# WD domain, G-beta repeat-containing protein (TGGT1_232380) in Toxoplasma gondii

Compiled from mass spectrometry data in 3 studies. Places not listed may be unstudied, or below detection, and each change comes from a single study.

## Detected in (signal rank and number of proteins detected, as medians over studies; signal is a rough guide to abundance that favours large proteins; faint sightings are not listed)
- tachyzoites	no. 1400 of 4800 (2 studies, 1100 to 1700)
- cultured cells	no. 1500 of 2600 (1 study)

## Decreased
- iron depletion (deferoxamine) vs control — Toxoplasma gondii GT1 tachyzoites purified from infected human foreskin fibroblast cultures — 1.5x (n=3)